## Sushi, von Willebrand factor type A, EGF and pentraxin domain containing 1 (SVEP1) in Macaca mulatta [F7D9P8]

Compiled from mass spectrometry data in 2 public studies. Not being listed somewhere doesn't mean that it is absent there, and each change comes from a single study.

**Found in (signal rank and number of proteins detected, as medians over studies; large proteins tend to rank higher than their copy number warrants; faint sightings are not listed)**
* lung: no. 3800 of 6200 (1 study)

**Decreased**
* gestation day 110 vs day 85 — albumin-depleted amniotic fluid from pregnant rhesus macaques — 4.2x (n=7)
* gestation day 135 vs day 85 — albumin-depleted amniotic fluid from pregnant rhesus macaques — 3.5x (n=7)